MLLT10 (Protein AF-10) in Homo sapiens

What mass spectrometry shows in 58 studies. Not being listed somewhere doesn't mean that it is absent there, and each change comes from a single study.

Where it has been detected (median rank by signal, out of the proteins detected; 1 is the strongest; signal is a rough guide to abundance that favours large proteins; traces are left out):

  D283 Med cells	no. 2700 of 9600 (1 study)
  testis	no. 2200 of 5700 (1 study)
  OV231 cells	no. 3000 of 7200 (1 study)
  embryonic stem cells	no. 3300 of 6900 (1 study)
  A549-ACE2 cells (Homo sapiens with Severe acute respiratory syndrome coronavirus 2)	no. 3300 of 5700 (1 study)
  A549-ACE2 cells (Homo sapiens with Severe acute respiratory syndrome-related coronavirus)	no. 3500 of 5700 (1 study)
  NALM-6 cells	no. 4300 of 8100 (1 study)
  HEK293 cells	no. 4700 of 9200 (3 studies, 2800 to 5400)
  K562 cells	no. 4400 of 8100 (1 study)
  K029A cells	no. 3800 of 6300 (1 study)
  cancer cell lines	no. 4200 of 7300 (1 study)
  OV81.2 cells	no. 4200 of 7200 (1 study)
  OVCAR-3 cells	no. 4300 of 7300 (1 study)
  BT-20 cells	no. 4700 of 8100 (1 study)
  MCF-7 cells	no. 4600 of 7400 (1 study)
  Flp-In T-REx 293 cells	no. 4800 of 8300 (1 study)
  induced pluripotent stem cells	no. 4500 of 7200 (3 studies, 4200 to 4900)
  Jurkat cells	no. 4800 of 7700 (1 study)
  JJN-3 cells	no. 5000 of 8400 (1 study)
  T-ALL cells	no. 4800 of 7500 (1 study)
  A549 cells (Homo sapiens with Influenza A virus)	no. 5100 of 8600 (1 study)
  iPSC-derived cardiac cells	no. 4600 of 6800 (1 study)
  embryoid bodies	no. 4800 of 7200 (1 study)
  NCI-H929 cells	no. 5300 of 8500 (1 study)
  CD4+ T cells	no. 5300 of 7700 (1 study)
  U2OS cells	no. 5400 of 7800 (2 studies, 5200 to 5600)
  HT-1080 cells	no. 5500 of 8200 (1 study)
  HCT116 cells	no. 6100 of 9900 (2 studies, 5900 to 6200)
  MAST109 cells	no. 5800 of 8700 (1 study)
  SH-SY5Y cells	no. 6000 of 9000 (2 studies, 5500 to 6500)
  KCNR cells	no. 5900 of 8700 (1 study)
  Mast97 cells	no. 5900 of 8700 (1 study)
  A375 cells	no. 6200 of 9000 (1 study)
  LS180 cells	no. 7000 of 11000 (1 study)
  1321N1 cells	no. 7100 of 11000 (1 study)
  iPSC-derived cardiomyocytes	no. 7500 of 11000 (1 study)

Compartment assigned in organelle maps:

  nucleus	NCI-H1568 cells, NCI-H1975 cells, NCI-H727 cells, HEK293 cells
  nucleus, including speckles	HCC827 cells, NCI-H322 cells, U251 cells

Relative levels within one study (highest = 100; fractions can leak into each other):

  haematopoietic and lymphoid cancer cell lines 100, autonomic ganglia cancer cell lines 81, bone cancer cell lines 75, endometrium cancer cell lines 72, down to pleura cancer cell lines 26
  HCC2157 cells 100, HCC1599 cells 87, BT-549 cells 78, SUM185PE cells 72, down to MDA-MB-231 cells 53

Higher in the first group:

  primary B cells isolated from human peripheral blood and cultured; EBV infection (4 days) vs uninfected: 1.5x (n=3)
  human HEK293T cells; cysteine-free medium vs complete medium (24 h): 1.9x (n=4)
  human induced pluripotent stem cells 201B7 vs human dermal fibroblasts HDF1388 in culture; iPSC 201B7 vs parental dermal fibroblasts: quantified only in iPSC (n=3)
  human NCI-H1944 lung adenocarcinoma cells; IFN-γ (48 h) vs no IFN-γ, both with negative control siRNA: 1.3x (n=3)

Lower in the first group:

  human A549 cells; influenza A virus infection (18 h) vs mock: 1.8x (n=3)
  10-week cortical organoids differentiated from human induced pluripotent stem cells vs human induced pluripotent stem cells (UCLiOO017-A-1 line); cortical organoids (IDMA medium) vs undifferentiated iPSCs: quantified only in iPSC (n=3)
  cultured human cells; covalent PIN1 inhibitor CL41 vs DMSO: 1.7x (n=2)
  cultured human cells; covalent PIN1 inhibitor CL71 vs DMSO: 1.4x (n=2)
  human HEK293 Flp-In T-REx cells with tetracycline-induced KRAS-APEX2 fusion; KRAS G13D vs wild-type KRAS expression: 1.7x (n=3)
  human HEK293T cells; MG132 vs DMSO in complete medium: 1.7x (n=4)
  human HEK293T cells; MG132 vs DMSO in cysteine-free medium: 1.9x (n=4)
  human HT29 colorectal cancer cells; PHD2 and GSTP1 double knockout vs control: 1.7x (n=3)
  NP-40-insoluble fraction of human IMR90 lung fibroblasts; replicative senescent vs proliferative: 2.1x (n=4)
  NP-40-insoluble fraction of human IMR90 lung fibroblasts; replicative senescent vs proliferative, both ATP-supplemented: 2x (n=4)
  proliferative early-passage human IMR90 lung fibroblasts; serum starvation (0.01% FBS, 1 day) vs complete medium: 1.8x (n=3)
  human hiPSC-derived Ngn2-induced neurons vs human hiPSCs; Ngn2-induced neurons (18 days) vs hiPSCs: 9.6x (n=2)
  H9 human embryonic stem cells differentiating into induced neurons by NGN2 induction; day 1 vs day 0 of neuronal differentiation: 1.5x (n=2)
  H9 human embryonic stem cells differentiating into induced neurons by NGN2 induction; day 2 vs day 0 of neuronal differentiation: 1.8x (n=2)
  H9 human embryonic stem cells differentiating into induced neurons by NGN2 induction; day 4 vs day 0 of neuronal differentiation: 1.4x (n=2)
  H9 human embryonic stem cells differentiating into induced neurons by NGN2 induction; day 8 vs day 0 of neuronal differentiation: 1.7x (n=2); this study has 3 more such comparisons
  human iPSC-derived cells carrying doxycycline-inducible NGN2, cultured feeder-free; day 7 of neuronal induction vs undifferentiated iPSCs: 2x (n=3)
  human iPSC-derived cells carrying doxycycline-inducible NGN2, cultured feeder-free; day 14 of neuronal induction vs undifferentiated iPSCs: 2.4x (n=3)
  human iPSC-derived endothelial cells vs human induced pluripotent stem cells; iPSC-derived endothelial cells (day 21) vs undifferentiated iPSCs: quantified only in iPSC (n=3)
  human Ff-I01 iPSCs differentiated into hepatocyte-like cells in 2D culture; day 21 of differentiation vs day 0 iPSCs: 1.7x (n=3)
  human PaTu-8988T pancreatic cancer cells; 5 uM brequinar (24 h) vs DMSO: 1.5x (n=3)
  human SEM B-cell acute lymphoblastic leukemia cells carrying an auxin-inducible degron on CTCF; CTCF degradation by IAA (24 h) vs untreated: 1.3x (n=3)
  human SEM B-cell acute lymphoblastic leukemia cells carrying an auxin-inducible degron on CTCF; CTCF degradation by IAA (48 h) vs untreated: 1.4x (n=3)
  human SH-SY5Y neuroblastoma cells; differentiation for 10 days vs undifferentiated, wild type: 2.2x (n=3)

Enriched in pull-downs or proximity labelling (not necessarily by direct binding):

  streptavidin pull-downs of biotinylated proteins from human HEK293 (Flp-In T-REx) cells expressing PSMA4-miniTurbo vs streptavidin pull-downs of biotinylated proteins from human HEK293 (Flp-In T-REx) cells expressing miniTurbo alone; PSMA4-miniTurbo pull-down vs miniTurbo-only control pull-down, both untreated: 2.6x (n=4)
  GlcNAz click-chemistry pull-downs from human HEK293T cells; GlcNAz labeling vs no GlcNAz: 5.7x (n=3)
  anti-telomere-factor ChIP pull-downs of crosslinked chromatin from human U2OS cells; TRF2 ChIP vs IgG ChIP: quantified only in TRF2 ChIP (n=4)
  anti-TRF2 ChIP from crosslinked human U2OS cells vs anti-IgG ChIP from crosslinked human U2OS cells; TRF2 ChIP vs IgG ChIP: quantified only in TRF2 ChIP (n=4)

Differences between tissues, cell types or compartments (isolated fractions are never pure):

  Homo sapiens CD4+ T cells; nucleus vs cytosol, resting cells: 9.4x higher (n=3)

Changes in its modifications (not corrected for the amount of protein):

  K1059 acetylation (P55197): human HAP1 cells; HDAC3 knockout with catalytically inactive HDAC3 vs wild type: 2x higher (n=3)
  K159 acetylation (P55197): human HAP1 cells; HDAC3 knockout with catalytically inactive HDAC3 vs wild type: 1.6x higher (n=3)
  K451 acetylation (P55197): human HAP1 cells; MS-275 (3 µM, 24 h) vs untreated: 1.3x lower (n=3)
  S217 phosphorylation (P55197): human MCF7 breast cancer cells; long-term estrogen-deprived (LTED) vs parental, both serum-starved and unstimulated: 5.4x lower (n=3)
  S217 phosphorylation (P55197): human SU-DHL-4 cells; additional 10% serum (10 min) vs untreated: 4x higher (n=4)
  S686 and/or S689 phosphorylation (P55197): human 59M ovarian cancer cells; CT45 siRNA vs control siRNA, carboplatin: 3.7x higher (n=4)